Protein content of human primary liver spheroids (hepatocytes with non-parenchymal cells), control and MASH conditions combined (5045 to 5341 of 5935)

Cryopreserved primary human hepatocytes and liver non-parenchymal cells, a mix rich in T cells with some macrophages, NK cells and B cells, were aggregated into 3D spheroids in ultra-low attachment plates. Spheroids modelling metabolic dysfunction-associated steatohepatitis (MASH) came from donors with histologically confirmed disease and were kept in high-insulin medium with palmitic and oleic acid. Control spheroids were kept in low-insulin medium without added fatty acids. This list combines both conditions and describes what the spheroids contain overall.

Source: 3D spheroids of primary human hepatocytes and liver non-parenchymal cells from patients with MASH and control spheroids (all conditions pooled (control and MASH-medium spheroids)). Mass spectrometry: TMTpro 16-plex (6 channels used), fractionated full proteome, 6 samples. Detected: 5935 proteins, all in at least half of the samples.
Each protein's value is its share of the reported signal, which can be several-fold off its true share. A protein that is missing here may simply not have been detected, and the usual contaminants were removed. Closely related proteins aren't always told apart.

rank,gene,protein,share (ppm)
5045,UGT1A3,UDP-glucuronosyltransferase 1A3,4.6
5046,LENG8,Leukocyte receptor cluster member 8,4.6
5047,BIRC2,Baculoviral IAP repeat-containing protein 2,4.6
5048,CFDP1,Craniofacial development protein 1,4.6
5049,BIN3,Bridging integrator 3,4.6
5050,AP1AR,AP-1 complex-associated regulatory protein,4.6
5051,ITPR3,"Inositol 1,4,5-trisphosphate-gated calcium channel ITPR3",4.6
5052,MAST3,Microtubule-associated serine/threonine-protein kinase 3,4.6
5053,INPP4A,Inositol polyphosphate-4-phosphatase type I A,4.6
5054,TRAM2,Translocating chain-associated membrane protein 2,4.6
5055,CHMP5,Charged multivesicular body protein 5,4.6
5056,PTCD1,"Pentatricopeptide repeat-containing protein 1, mitochondrial",4.6
5057,PYCR1,"Pyrroline-5-carboxylate reductase 1, mitochondrial",4.6
5058,CDK13,Cyclin-dependent kinase 13,4.6
5059,ZNF318,Zinc finger protein 318,4.6
5060,WNT5B,Protein Wnt-5b,4.5
5061,C11orf52,Uncharacterized protein C11orf52,4.5
5062,HMCES,Abasic site processing protein HMCES,4.5
5063,PDE8A,"High affinity cAMP-specific and IBMX-insensitive 3',5'-cyclic phosphodiesterase 8A",4.5
5064,TRIM5,Tripartite motif-containing protein 5,4.5
5065,ASPG,60 kDa lysophospholipase,4.5
5066,LRP10,Low-density lipoprotein receptor-related protein 10,4.5
5067,SLC1A1,Excitatory amino acid transporter 3,4.5
5068,SOAT1,Sterol O-acyltransferase 1,4.5
5069,TPCN1,Two pore channel protein 1,4.5
5070,SLC2A8,"Solute carrier family 2, facilitated glucose transporter member 8",4.5
5071,SGSH,N-sulphoglucosamine sulphohydrolase,4.5
5072,TNFRSF10A,Tumor necrosis factor receptor superfamily member 10A,4.5
5073,MSTO1,Protein misato homolog 1,4.5
5074,CRYBG2,Beta/gamma crystallin domain-containing protein 2,4.5
5075,KLC2,Kinesin light chain 2,4.4
5076,ALKBH5,RNA demethylase ALKBH5,4.4
5077,PIGN,GPI ethanolamine phosphate transferase 1,4.4
5078,PTPRK,Receptor-type tyrosine-protein phosphatase kappa,4.4
5079,GRB10,Growth factor receptor-bound protein 10,4.4
5080,PER1,Period circadian protein homolog 1,4.4
5081,DIS3L2,DIS3-like exonuclease 2,4.4
5082,MIEF1,Mitochondrial dynamics protein MIEF1,4.4
5083,TANGO2,Transport and Golgi organization protein 2 homolog,4.4
5084,PFKFB2,"6-phosphofructo-2-kinase/fructose-2,6-bisphosphatase 2",4.4
5085,SESN2,Sestrin-2,4.4
5086,OAS3,2'-5'-oligoadenylate synthase 3,4.4
5087,DOCK6,Dedicator of cytokinesis protein 6,4.4
5088,LMOD1,Leiomodin-1,4.4
5089,LSG1,Large subunit GTPase 1 homolog,4.4
5090,IMPACT,Protein IMPACT,4.4
5091,PCMTD1,Protein-L-isoaspartate O-methyltransferase domain-containing protein 1,4.4
5092,KPNA2,Importin subunit alpha-1,4.4
5093,PLEKHF1,Pleckstrin homology domain-containing family F member 1,4.4
5094,NRBF2,Nuclear receptor-binding factor 2,4.4
5095,MCM3AP,Germinal-center associated nuclear protein,4.4
5096,POLRMT,"DNA-directed RNA polymerase, mitochondrial",4.3
5097,TP53I11,Tumor protein p53-inducible protein 11,4.3
5098,POGLUT1,Protein O-glucosyltransferase 1,4.3
5099,ABCC1,Multidrug resistance-associated protein 1,4.3
5100,POMP,Proteasome maturation protein,4.3
5101,AVL9,Late secretory pathway protein AVL9 homolog,4.3
5102,C6orf120,UPF0669 protein C6orf120,4.3
5103,NF2,Merlin,4.3
5104,ASDURF,ASNSD1 upstream open reading frame protein,4.3
5105,POMT1,Protein O-mannosyl-transferase 1,4.3
5106,PRODH,"Proline dehydrogenase 1, mitochondrial",4.3
5107,ANGPTL2,Angiopoietin-related protein 2,4.3
5108,CDK9,Cyclin-dependent kinase 9,4.3
5109,BLTP3A,Bridge-like lipid transfer protein family member 3A,4.3
5110,CYP1B1,Cytochrome P450 1B1,4.3
5111,ARID2,AT-rich interactive domain-containing protein 2,4.2
5112,ERRFI1,ERBB receptor feedback inhibitor 1,4.2
5113,STRIP1,Striatin-interacting protein 1,4.2
5114,RAB27B,Ras-related protein Rab-27B,4.2
5115,TP53BP2,Apoptosis-stimulating of p53 protein 2,4.2
5116,TUBGCP3,Gamma-tubulin complex component 3,4.2
5117,CDK5RAP1,Mitochondrial tRNA methylthiotransferase CDK5RAP1,4.2
5118,DNM1,Dynamin-1,4.2
5119,DNAJC9,DnaJ homolog subfamily C member 9,4.2
5120,DHX57,Putative ATP-dependent RNA helicase DHX57,4.2
5121,TLE1/TLE3/TLE4,Transducin-like enhancer protein 1,4.2
5122,ZNF512B,Zinc finger protein 512B,4.2
5123,GPAT3,Glycerol-3-phosphate acyltransferase 3,4.2
5124,YIF1A,Protein YIF1A,4.2
5125,TFE3,Transcription factor E3,4.2
5126,SRGAP1,SLIT-ROBO Rho GTPase-activating protein 1,4.2
5127,CHSY3,Chondroitin sulfate synthase 3,4.2
5128,ANKRD35,Ankyrin repeat domain-containing protein 35,4.2
5129,SPTY2D1,Protein SPT2 homolog,4.2
5130,ATRN,Attractin,4.2
5131,GOLGA7,Golgin subfamily A member 7,4.2
5132,TBCEL,Tubulin-specific chaperone cofactor E-like protein,4.2
5133,STX11,Syntaxin-11,4.1
5134,PPFIA3,Liprin-alpha-3,4.1
5135,BAG1,BAG family molecular chaperone regulator 1,4.1
5136,ARHGAP21,Rho GTPase-activating protein 21,4.1
5137,ZNF148,Zinc finger protein 148,4.1
5138,CHST14,Carbohydrate sulfotransferase 14,4.1
5139,SNX8,Sorting nexin-8,4.1
5140,UGT2A2,UDP-glucuronosyltransferase 2A2,4.1
5141,KCTD21,BTB/POZ domain-containing protein KCTD21,4.1
5142,GET1,Guided entry of tail-anchored proteins factor 1,4.1
5143,ZFYVE27,Protrudin,4.1
5144,EPB41L1,Band 4.1-like protein 1,4.1
5145,DHRS9,Dehydrogenase/reductase SDR family member 9,4.1
5146,ITGA7,Integrin alpha-7,4.1
5147,TMEM62,Transmembrane protein 62,4.1
5148,RNF25,E3 ubiquitin-protein ligase RNF25,4.1
5149,COA4,"Cytochrome c oxidase assembly factor 4 homolog, mitochondrial",4.1
5150,OGFOD3,2-oxoglutarate and iron-dependent oxygenase domain-containing protein 3,4.1
5151,CYFIP2,Cytoplasmic FMR1-interacting protein 2,4.1
5152,ERBB2,Receptor tyrosine-protein kinase erbB-2,4
5153,NCKIPSD,NCK-interacting protein with SH3 domain,4
5154,SLC25A12,"Electrogenic aspartate/glutamate antiporter SLC25A12, mitochondrial",4
5155,PCSK9,Proprotein convertase subtilisin/kexin type 9,4
5156,PHRF1,PHD and RING finger domain-containing protein 1,4
5157,UBE2R2,Ubiquitin-conjugating enzyme E2 R2,4
5158,ST7,Suppressor of tumorigenicity 7 protein,4
5159,TTI2,TELO2-interacting protein 2,4
5160,ASAP2,"Arf-GAP with SH3 domain, ANK repeat and PH domain-containing protein 2",4
5161,ENPP4,Bis(5'-adenosyl)-triphosphatase ENPP4,4
5162,VPS39,Vam6/Vps39-like protein,4
5163,LRRC14,Leucine-rich repeat-containing protein 14,4
5164,IGHMBP2,DNA-binding protein SMUBP-2,4
5165,CALCOCO1,Calcium-binding and coiled-coil domain-containing protein 1,4
5166,NUDT1,Oxidized purine nucleoside triphosphate hydrolase,4
5167,MAGI3,"Membrane-associated guanylate kinase, WW and PDZ domain-containing protein 3",4
5168,PTPRC,Receptor-type tyrosine-protein phosphatase C,4
5169,LPIN1,Phosphatidate phosphatase LPIN1,4
5170,SLC16A2,Monocarboxylate transporter 8,4
5171,SRFBP1,Serum response factor-binding protein 1,4
5172,PPIL2,RING-type E3 ubiquitin-protein ligase PPIL2,3.9
5173,SH3BP5L,SH3 domain-binding protein 5-like,3.9
5174,CCNY,Cyclin-Y,3.9
5175,STXBP1,Syntaxin-binding protein 1,3.9
5176,SLC25A44,Solute carrier family 25 member 44,3.9
5177,RNASEL,2-5A-dependent ribonuclease,3.9
5178,TMEM87B,Transmembrane protein 87B,3.9
5179,TXNRD3,Thioredoxin reductase 3,3.9
5180,ADAMTS1,A disintegrin and metalloproteinase with thrombospondin motifs 1,3.9
5181,TAB1,TGF-beta-activated kinase 1 and MAP3K7-binding protein 1,3.9
5182,CORO2A,Coronin-2A,3.9
5183,UTP15,U3 small nucleolar RNA-associated protein 15 homolog,3.9
5184,STIM2,Stromal interaction molecule 2,3.9
5185,EEPD1,Endonuclease/exonuclease/phosphatase family domain-containing protein 1,3.9
5186,DCTPP1,dCTP pyrophosphatase 1,3.9
5187,TFIP11,Tuftelin-interacting protein 11,3.9
5188,PIK3CA,"Phosphatidylinositol 4,5-bisphosphate 3-kinase catalytic subunit alpha isoform",3.9
5189,OGFOD2,2-oxoglutarate and iron-dependent oxygenase domain-containing protein 2,3.9
5190,DPF2,Zinc finger protein ubi-d4,3.9
5191,BRD2,Bromodomain-containing protein 2,3.9
5192,CD40,Tumor necrosis factor receptor superfamily member 5,3.9
5193,Q6ZSR9,Uncharacterized protein FLJ45252,3.9
5194,CLOCK,Circadian locomoter output cycles protein kaput,3.8
5195,UBIAD1,UbiA prenyltransferase domain-containing protein 1,3.8
5196,FURIN,Furin,3.8
5197,MED23,Mediator of RNA polymerase II transcription subunit 23,3.8
5198,GPRC5C,G-protein coupled receptor family C group 5 member C,3.8
5199,ELF1,ETS-related transcription factor Elf-1,3.8
5200,IFIH1,Interferon-induced helicase C domain-containing protein 1,3.8
5201,ACE,Angiotensin-converting enzyme,3.8
5202,DENND1A,DENN domain-containing protein 1A,3.8
5203,ZMYND11,Zinc finger MYND domain-containing protein 11,3.8
5204,NTMT1,N-terminal Xaa-Pro-Lys N-methyltransferase 1,3.8
5205,STX2,Syntaxin-2,3.8
5206,RIPOR1,Rho family-interacting cell polarization regulator 1,3.8
5207,LRP6,Low-density lipoprotein receptor-related protein 6,3.8
5208,PDSS1,All trans-polyprenyl-diphosphate synthase PDSS1,3.8
5209,RICTOR,Rapamycin-insensitive companion of mTOR,3.8
5210,MKRN2,E3 ubiquitin-protein ligase makorin-2,3.8
5211,EXOG,"Nuclease EXOG, mitochondrial",3.8
5212,P3H3,Prolyl 3-hydroxylase 3,3.7
5213,FBN2,Fibrillin-2,3.7
5214,LPXN,Leupaxin,3.7
5215,GAS2,Growth arrest-specific protein 2,3.7
5216,SLC30A10,Calcium/manganese antiporter SLC30A10,3.7
5217,ADISSP,Adipose-secreted signaling protein,3.7
5218,RPUSD2,Pseudouridylate synthase RPUSD2,3.7
5219,TTC27,Tetratricopeptide repeat protein 27,3.7
5220,DENND2D,DENN domain-containing protein 2D,3.7
5221,CYLD,Ubiquitin carboxyl-terminal hydrolase CYLD,3.7
5222,MITD1,MIT domain-containing protein 1,3.7
5223,IL6ST,Interleukin-6 receptor subunit beta,3.7
5224,SOD3,Extracellular superoxide dismutase [Cu-Zn],3.7
5225,TAB3,TGF-beta-activated kinase 1 and MAP3K7-binding protein 3,3.6
5226,WDR74,WD repeat-containing protein 74,3.6
5227,PHC2,Polyhomeotic-like protein 2,3.6
5228,ZFYVE26,Zinc finger FYVE domain-containing protein 26,3.6
5229,ROGDI,Protein rogdi homolog,3.6
5230,N4BP1,NEDD4-binding protein 1,3.6
5231,STAU2,Double-stranded RNA-binding protein Staufen homolog 2,3.6
5232,INTS14,Integrator complex subunit 14,3.6
5233,ABHD18,Protein ABHD18,3.6
5234,ARLN,Sarcoplasmic/endoplasmic reticulum calcium ATPase regulator ARLN,3.6
5235,QTRT1,Queuine tRNA-ribosyltransferase catalytic subunit 1,3.6
5236,TRPM7,Transient receptor potential cation channel subfamily M member 7,3.6
5237,FAM241B,Protein FAM241B,3.6
5238,PYCR3,Pyrroline-5-carboxylate reductase 3,3.6
5239,PITPNM1,Membrane-associated phosphatidylinositol transfer protein 1,3.6
5240,DAXX,Death domain-associated protein 6,3.6
5241,DHX32,Putative pre-mRNA-splicing factor ATP-dependent RNA helicase DHX32,3.6
5242,EHMT1,Histone-lysine N-methyltransferase EHMT1,3.6
5243,PDP2,"[Pyruvate dehydrogenase [acetyl-transferring]]-phosphatase 2, mitochondrial",3.6
5244,CBLB,E3 ubiquitin-protein ligase CBL-B,3.6
5245,EPS8L3,Epidermal growth factor receptor kinase substrate 8-like protein 3,3.6
5246,ARHGEF10,Rho guanine nucleotide exchange factor 10,3.6
5247,TCP11L1,T-complex protein 11-like protein 1,3.6
5248,PLPP6,Polyisoprenoid diphosphate/phosphate phosphohydrolase PLPP6,3.6
5249,KEAP1,Kelch-like ECH-associated protein 1,3.6
5250,AFF4,AF4/FMR2 family member 4,3.6
5251,MED17,Mediator of RNA polymerase II transcription subunit 17,3.6
5252,RABIF,Guanine nucleotide exchange factor MSS4,3.6
5253,ABCC4,ATP-binding cassette sub-family C member 4,3.6
5254,SERPIND1,Heparin cofactor 2,3.5
5255,RNF5,E3 ubiquitin-protein ligase RNF5,3.5
5256,CPSF3,Cleavage and polyadenylation specificity factor subunit 3,3.5
5257,DOP1B,Protein DOP1B,3.5
5258,BPTF,Nucleosome-remodeling factor subunit BPTF,3.5
5259,PEA15,Astrocytic phosphoprotein PEA-15,3.5
5260,AJUBA,LIM domain-containing protein ajuba,3.5
5261,MEGF9,Multiple epidermal growth factor-like domains protein 9,3.5
5262,HTRA3,Serine protease HTRA3,3.5
5263,POMGNT2,"Protein O-linked-mannose beta-1,4-N-acetylglucosaminyltransferase 2",3.5
5264,GREM2,Gremlin-2,3.5
5265,NME6,Nucleoside diphosphate kinase 6,3.5
5266,PAK1,Serine/threonine-protein kinase PAK 1,3.5
5267,LRCH1,Leucine-rich repeat and calponin homology domain-containing protein 1,3.5
5268,CDC42EP4,Cdc42 effector protein 4,3.5
5269,TICAM1,TIR domain-containing adapter molecule 1,3.5
5270,CLMP,CXADR-like membrane protein,3.5
5271,MICAL2,[F-actin]-monooxygenase MICAL2,3.4
5272,RASA1,Ras GTPase-activating protein 1,3.4
5273,CNRIP1,CB1 cannabinoid receptor-interacting protein 1,3.4
5274,POGZ,Pogo transposable element with ZNF domain,3.4
5275,CPTP,Ceramide-1-phosphate transfer protein,3.4
5276,VWA1,von Willebrand factor A domain-containing protein 1,3.4
5277,PI4K2B,Phosphatidylinositol 4-kinase type 2-beta,3.4
5278,ZFP36L2,mRNA decay activator protein ZFP36L2,3.4
5279,PLEKHA4,Pleckstrin homology domain-containing family A member 4,3.4
5280,WDR45B,WD repeat domain phosphoinositide-interacting protein 3,3.4
5281,WIZ,Protein Wiz,3.4
5282,MTFMT,"Methionyl-tRNA formyltransferase, mitochondrial",3.4
5283,ANGPTL1,Angiopoietin-related protein 1,3.4
5284,SLC4A2,Anion exchange protein 2,3.4
5285,CEMIP,Cell migration-inducing and hyaluronan-binding protein,3.4
5286,PRRC2B,Protein PRRC2B,3.4
5287,KIFAP3,Kinesin-associated protein 3,3.4
5288,GPR39,G-protein coupled receptor 39,3.4
5289,KTI12,Protein KTI12 homolog,3.4
5290,MTHFR,Methylenetetrahydrofolate reductase (NADPH),3.4
5291,PCOLCE2,Procollagen C-endopeptidase enhancer 2,3.4
5292,RASAL2,Ras GTPase-activating protein nGAP,3.4
5293,NRP2,Neuropilin-2,3.4
5294,HDAC7,Histone deacetylase 7,3.4
5295,ZBTB20/ZBTB45,Zinc finger and BTB domain-containing protein 20,3.4
5296,CTSF,Cathepsin F,3.3
5297,NSMCE2,E3 SUMO-protein ligase NSE2,3.3
5298,ZMYM3/ZMYM5/ZMYM1/…,Zinc finger MYM-type protein 3,3.3
5299,TMEM175,Endosomal/lysosomal proton channel TMEM175,3.3
5300,LARP6,La-related protein 6,3.3
5301,NOL3,Nucleolar protein 3,3.3
5302,AP5B1,AP-5 complex subunit beta-1,3.3
5303,OASL,2'-5'-oligoadenylate synthase-like protein,3.3
5304,TRPV4,Transient receptor potential cation channel subfamily V member 4,3.3
5305,TIMM10B,Mitochondrial import inner membrane translocase subunit Tim10 B,3.3
5306,R3HCC1,R3H and coiled-coil domain-containing protein 1,3.3
5307,CCNK,Cyclin-K,3.3
5308,CHLSN,Protein cholesin,3.3
5309,USP30,Ubiquitin carboxyl-terminal hydrolase 30,3.3
5310,TRMT6,tRNA (adenine(58)-N(1))-methyltransferase non-catalytic subunit TRM6,3.3
5311,JUN,Transcription factor Jun,3.3
5312,MAP3K4,Mitogen-activated protein kinase kinase kinase 4,3.3
5313,SARG,Specifically androgen-regulated gene protein,3.3
5314,ATG2B,Autophagy-related protein 2 homolog B,3.3
5315,GPR155,Lysosomal cholesterol signaling protein,3.3
5316,METTL17,"Ribosome assembly protein METTL17, mitochondrial",3.3
5317,MAN2C1,Alpha-mannosidase 2C1,3.3
5318,TRIM32,E3 ubiquitin-protein ligase TRIM32,3.3
5319,ATXN1,Ataxin-1,3.3
5320,DDX10,Probable ATP-dependent RNA helicase DDX10,3.3
5321,SLC2A1,"Solute carrier family 2, facilitated glucose transporter member 1",3.3
5322,PRMT7,Protein arginine N-methyltransferase 7,3.2
5323,MFSD2A/MFSD2B,Sodium-dependent lysophosphatidylcholine symporter 1,3.2
5324,SUGP1,SURP and G-patch domain-containing protein 1,3.2
5325,CCNDBP1,Cyclin-D1-binding protein 1,3.2
5326,CCDC12,Coiled-coil domain-containing protein 12,3.2
5327,JMY,Junction-mediating and -regulatory protein,3.2
5328,GALNT4,Polypeptide N-acetylgalactosaminyltransferase 4,3.2
5329,MFSD11,UNC93-like protein MFSD11,3.2
5330,EXD2,Exonuclease 3'-5' domain-containing protein 2,3.2
5331,TMEM65,Transmembrane protein 65,3.2
5332,SH3BGRL2,SH3 domain-binding glutamic acid-rich-like protein 2,3.2
5333,ANKRD11,Ankyrin repeat domain-containing protein 11,3.2
5334,TMEM209,Transmembrane protein 209,3.2
5335,AHCTF1,Protein ELYS,3.2
5336,BMS1,Ribosome biogenesis protein BMS1 homolog,3.2
5337,CAMLG,Guided entry of tail-anchored proteins factor CAMLG,3.2
5338,FBXL8,F-box/LRR-repeat protein 8,3.2
5339,NHLRC1,E3 ubiquitin-protein ligase NHLRC1,3.2
5340,ANKRD54,Ankyrin repeat domain-containing protein 54,3.2
5341,LMTK2,Serine/threonine-protein kinase LMTK2,3.2